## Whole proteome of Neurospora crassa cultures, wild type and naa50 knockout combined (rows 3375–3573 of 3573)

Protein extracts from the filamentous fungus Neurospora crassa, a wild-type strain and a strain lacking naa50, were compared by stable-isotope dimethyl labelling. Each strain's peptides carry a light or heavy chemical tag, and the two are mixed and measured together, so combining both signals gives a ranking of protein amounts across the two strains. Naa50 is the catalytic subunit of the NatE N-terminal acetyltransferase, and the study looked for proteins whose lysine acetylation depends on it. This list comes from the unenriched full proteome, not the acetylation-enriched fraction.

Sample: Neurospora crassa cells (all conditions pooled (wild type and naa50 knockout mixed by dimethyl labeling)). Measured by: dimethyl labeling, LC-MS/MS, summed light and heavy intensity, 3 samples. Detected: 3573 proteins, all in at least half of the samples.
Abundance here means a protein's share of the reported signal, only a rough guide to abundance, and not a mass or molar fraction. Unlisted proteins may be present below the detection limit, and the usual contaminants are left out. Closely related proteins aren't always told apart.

gene name	description	share (ppm)	detected in
NCU00856	Uncharacterized protein	2	2/3
NCU06489	WD repeat protein	2	2/3
NCU11249	Peptide hydrolase	2	2/3
NCU08095	Uncharacterized protein	2	3/3
NCU07561	PHD and RING finger domain-containing protein	2	2/3
NCU03741	NAD kinase/ATP NAD kinase	2	2/3
NCU04082	FMC1 protein family	2	3/3
gh3-2	Beta-glucosidase	1.9	3/3
NCU04777	PrnX protein	1.9	3/3
NCU03760	N-acetyltransferase domain-containing protein	1.9	2/3
pex31	Peroxisomal membrane protein PEX31, variant 1	1.9	3/3
NCU05900	Uncharacterized protein	1.9	2/3
ndh-4	NADH-ubiquinone oxidoreductase chain 4	1.9	3/3
NCU02586	ENTH domain-containing protein	1.9	3/3
NCU03883	Vacuolar transporter chaperone 1	1.9	2/3
NCU06383	UPF0075 domain-containing protein	1.9	2/3
NCU02270	RINT-1 family protein	1.9	2/3
gh47-4	alpha-1,2-Mannosidase	1.9	2/3
NCU03550	Spt20-like SEP domain-containing protein	1.9	3/3
NCU01338	DUF218 domain-containing protein	1.9	2/3
NCU00430	Na(+)/H(+) antiporter 2	1.9	3/3
NCU00019	FKH1	1.8	2/3
yos-9	Protein OS-9 homolog	1.8	2/3
NCU02353	OTU domain-containing protein	1.8	2/3
mik-1	MAP kinase kinase kinase, variant	1.8	3/3
par-2	PAN2-PAN3 deadenylation complex subunit pan3	1.8	2/3
dmm-1	JmjC domain-containing protein	1.8	2/3
NCU11030	Cytochrome P450	1.8	2/3
NCU04795	TORC1 subunit TCO89	1.8	2/3
NCU05161	Alpha/beta hydrolase fold-3 domain-containing protein	1.8	3/3
NCU06992	DNA repair protein Nse1	1.8	2/3
NCU07893	RSC complex subunit Sfh1	1.8	3/3
NCU08707	Iron sulfur assembly protein	1.8	3/3
NCU03445	Prolyl 4-hydroxylase	1.8	2/3
NCU10003	HET domain-containing protein	1.8	3/3
alg-10	Dol-P-Glc:Glc(2)Man(9)GlcNAc(2)-PP-Dol alpha-1,2-glucosyltransferase	1.8	3/3
B18D24.40	Periodic tryptophan protein 2 homolog	1.8	2/3
NCU00365	Uncharacterized protein	1.8	2/3
NCU11041	Uncharacterized protein	1.8	3/3
gh47-6	alpha-1,2-Mannosidase	1.8	3/3
cyp-6	Peptidyl-prolyl cis-trans isomerase-like 4	1.7	2/3
NCU00893	Folylpolyglutamate synthase	1.7	2/3
NCU11222	SART-1 protein	1.7	3/3
sip-5	Protein sip-5	1.7	3/3
mus-18	UV-damage endonuclease	1.7	2/3
NCU06674	NPCC-domain-containing protein	1.7	2/3
NCU07478	Mitochondrial carrier protein	1.7	2/3
NCU00324	Stress activated MAP kinase interacting protein Sin1	1.7	3/3
NCU06371	Mitochondrial ATP-dependent RNA helicase Suv3	1.7	3/3
NCU00291	Apple domain-containing protein	1.7	2/3
nuo20.1	NADH:ubiquinone oxidoreductase 20.1kD subunit	1.7	2/3
bfr2	Protein bfr2	1.7	3/3
NCU07059	Lipase/esterase	1.7	2/3
NCU06438	DNA repair helicase RAD25	1.7	2/3
NCU05688	DUF4604 domain-containing protein	1.7	3/3
NCU06812	DDHD domain-containing protein	1.7	2/3
NCU03169	RNA-binding protein	1.7	2/3
NCU00660	Glutamyl-tRNA(Gln) amidotransferase subunit A, mitochondrial	1.7	2/3
NCU07318	Mannitol-1-phosphate 5-dehydrogenase	1.7	2/3
NCU00671	Beige/BEACH domain-containing protein	1.7	2/3
NCU08281	Uncharacterized protein	1.6	3/3
NCU07858	DUF498 domain-containing protein	1.6	3/3
NCU05753	ESCRT-I component	1.6	2/3
NCU09888	Glycosyltransferase family 34 protein	1.6	3/3
NCU04940	Reticulon-4-interacting protein 1	1.6	2/3
NCU08579	Ubiquitin carboxyl-terminal hydrolase	1.6	2/3
NCU00105	60S ribosome subunit biogenesis protein NIP7	1.6	2/3
NCU02115	EF hand domain-containing protein	1.6	2/3
NCU07262	Zinc transporter	1.6	3/3
NCU09881	WW domain-containing protein	1.6	2/3
NCU01722	ANK_REP_REGION domain-containing protein	1.6	2/3
NCU09611	Fructosamine-3-kinase	1.6	2/3
NCU02932	mRNA stability protein	1.5	2/3
stk-45	Phosphoinositide 3-kinase regulatory subunit 4	1.5	2/3
NCU09370	Uncharacterized protein	1.5	3/3
NCU11185	Protein phosphatase, variant	1.5	2/3
NCU07960	MFS transporter	1.5	2/3
NCU08370	Sporulation protein RMD8	1.5	3/3
NCU01099	GTP-binding protein GTR1	1.5	3/3
NCU10036	Golgi matrix protein	1.5	2/3
NCU05968	Uncharacterized protein	1.5	2/3
NCU06735	ATP dependent RNA helicase	1.5	2/3
NCU06461	Pentatricopeptide repeat protein	1.5	2/3
NCU05040	GFA domain-containing protein	1.5	2/3
NCU06710	ClpTM1 domain-containing protein	1.4	2/3
NCU04848	C2H2-type domain-containing protein	1.4	2/3
NCU08278	Mitochondrial carrier protein	1.4	3/3
NCU08190	Lanthionine synthetase C family protein	1.4	2/3
NCU08934	S-adenosyl-L-methionine-dependent methyltransferase	1.4	2/3
NCU00377	LMBR1 domain-containing protein	1.4	3/3
NCU10043	Mitotic spindle checkpoint component mad3	1.4	2/3
NCU09117	Glycosidase	1.4	2/3
NCU05242	C2H2 finger domain-containing protein	1.4	2/3
NCU06405	DNA polymerase epsilon subunit C	1.4	2/3
NCU04644	DUF1279 domain-containing protein	1.4	2/3
NCU02228	Geranylgeranyl transferase type I beta subunit	1.4	2/3
phr	Deoxyribodipyrimidine photo-lyase	1.4	2/3
NCU08874	Trafficking protein particle complex subunit	1.4	3/3
hH3v	Histone H3-like centromeric protein hH3v	1.4	2/3
NCU00696	SH3 domain-containing protein	1.4	2/3
NCU01696	mRNA cleavage factor complex component Pcf11	1.4	2/3
NCU06978	ACPS domain-containing protein	1.4	3/3
NCU12120	Rhomboid domain-containing protein	1.4	2/3
NCU09705	GAL10	1.4	3/3
NCU02974	Conserved oligomeric Golgi complex subunit 8	1.4	2/3
par-1	PAN2-PAN3 deadenylation complex catalytic subunit pan2	1.4	3/3
naf-2	Nucleosome assembly factor-2	1.3	3/3
NCU01879	zinc_ribbon_10 domain-containing protein	1.3	2/3
NCU09922	Tafazzin	1.3	2/3
NCU01844	DUF1168-domain-containing protein	1.3	3/3
NCU01256	Glutamine amidotransferase	1.3	3/3
eas	Class I hydrophobin eas	1.3	3/3
NCU06673	Deoxycytidylate deaminase	1.3	2/3
sec8	Probable exocyst complex component sec8	1.3	2/3
ff-7	Female fertility-7	1.3	3/3
NCU04772	Coatamer subunit protein	1.3	2/3
gpi-11	Glycosylphosphatidylinositol anchor biosynthesis protein 11	1.3	2/3
NCU04770	TATA-binding protein	1.3	3/3
NCU06212	Trafficking protein particle complex subunit 6B	1.3	2/3
NCU06511	PUM-HD domain-containing protein	1.3	2/3
NCU16328	Exosome complex protein	1.3	3/3
fip-1	Pre-mRNA polyadenylation factor fip-1	1.2	2/3
NCU03527	Queuosine salvage protein	1.2	2/3
NCU03495	Protein phosphatase 2c	1.2	2/3
NCU02665	Diacylglycerol O-acyltransferase	1.2	2/3
NCU03308	Elongin-A	1.2	2/3
NCU00632	Type I phosphodiesterase/nucleotide pyrophosphatase	1.2	3/3
NCU00003	Uncharacterized protein	1.2	3/3
NCU16968	Cytochrome c mitochondrial import factor	1.2	2/3
NCU00966	ER membrane protein complex subunit 3	1.2	3/3
EFM6	Protein-lysine N-methyltransferase EFM6	1.2	2/3
pex4	Ubiquitin conjugating enzyme	1.2	2/3
NCU03622	UBA/TS-N domain-containing protein	1.2	2/3
NCU09736	Cryptic loci regulator 2 N-terminal domain-containing protein	1.2	2/3
NCU02906	Malic enzyme	1.2	2/3
NCU08303	Lon protease homolog 2, peroxisomal	1.1	3/3
NCU04650	Ubiquitin-like domain-containing protein	1.1	2/3
NCU08194	FAD-binding FR-type domain-containing protein	1.1	2/3
NCU11209	Vacuolar protein sorting-associated protein 28	1.1	2/3
div-4	Cell division protein kinase	1.1	2/3
NCU09241	Tr-type G domain-containing protein	1.1	2/3
NCU07289	Transcription initiation factor IIB	1.1	2/3
NCU05616	Arsenite S-adenosylmethyltransferase	1.1	3/3
MED18	Mediator of RNA polymerase II transcription subunit 18	1.1	3/3
NCU02504	DUF1640 domain-containing protein	1.1	2/3
NCU02065	DUF726 domain-containing protein	1.1	2/3
NCU11325	Alcohol dehydrogenase	1	2/3
NCU05783	Oligosaccharide translocation protein RFT1	1	2/3
NCU02962	Uncharacterized protein	1	3/3
NCU06049	DNA damage response protein RcaA	1	3/3
NCU01502	Small nucleolar ribonucleoprotein complex subunit	1	2/3
NCU04620	Uncharacterized protein	1	2/3
NCU03952	U3 small nucleolar ribonucleoprotein Mpp10	1	2/3
soh1	Mediator of RNA polymerase II transcription subunit 31	0.99	2/3
NCU09317	mRNA export factor MEX67	0.99	2/3
gh1-1	Beta-glucosidase	0.98	2/3
hda-4	Histone deacetylase HosB	0.96	2/3
NCU09322	Chitin synthase activator	0.93	2/3
NCU08892	COG2 domain-containing protein	0.93	2/3
NCU05895	Calcofluor white hypersensitive protein	0.92	2/3
NCU02429	VOC domain-containing protein	0.9	2/3
NCU07042	Alcohol dehydrogenase, variant	0.89	2/3
exo70	Exocyst complex protein exo70	0.87	2/3
NCU05265	Uncharacterized protein	0.85	2/3
NCU05560	Uncharacterized protein	0.85	2/3
NCU07894	Oligopeptide transporter 2	0.85	2/3
NCU06791	Kinetochore protein fta7	0.85	2/3
NCU03055	Alpha-1,6-mannosyltransferase subunit	0.85	2/3
NCU06980	Tat pathway signal sequence	0.82	2/3
NCS6	Cytoplasmic tRNA 2-thiolation protein 1	0.82	2/3
bdp-2	Transcriptional activator spt7	0.81	2/3
NCU06081	Uncharacterized protein	0.81	2/3
dph-2	2-(3-amino-3-carboxypropyl)histidine synthase subunit 2	0.79	2/3
NCU02031	Cytochrome P450	0.78	2/3
NCU05750	Ribonuclease H	0.77	2/3
NCU08178	Purine nucleoside permease	0.74	2/3
NCU06080	PKS_ER domain-containing protein	0.72	2/3
NCU17105	DUF6604 domain-containing protein	0.71	2/3
dcc-1	Development and carotenogenesis control-1 protein	0.7	2/3
NCU07174	SGF29 C-terminal domain-containing protein	0.67	2/3
NCU06869	Cleavage and polyadenylation specificity factor subunit 2	0.67	2/3
NCU09257	OPA3-domain-containing protein	0.65	2/3
NCU09207	MFS general substrate transporter	0.63	2/3
NCU07083	PLC-like phosphodiesterase	0.63	2/3
NCU11215	RING-10 protein	0.62	2/3
NCU11046	HEME_HALOPEROXIDASE domain-containing protein	0.61	2/3
NCU06658	SET domain-containing protein	0.58	2/3
NCU06715	Hypercellular protein HypA	0.57	3/3
rex-4	RNA exonuclease 4	0.5	2/3
NCU01047	IPPc domain-containing protein	0.49	3/3
NCU00025	Integral membrane protein	0.47	2/3
anx14	Annexin	0.45	2/3
tah-1	TAH-1	0.42	2/3
NCU06647	Enoyl-CoA hydratase/isomerase	0.38	2/3
NCU02420	AAA family ATPase	0.28	3/3
NCU07888	DUF4112 domain-containing protein	0.27	2/3
NCU11320	Agmatinase	0.25	2/3
NCU09488	Protein SDA1	0.24	2/3
NCU09829	Fungal_trans domain-containing protein	0.21	2/3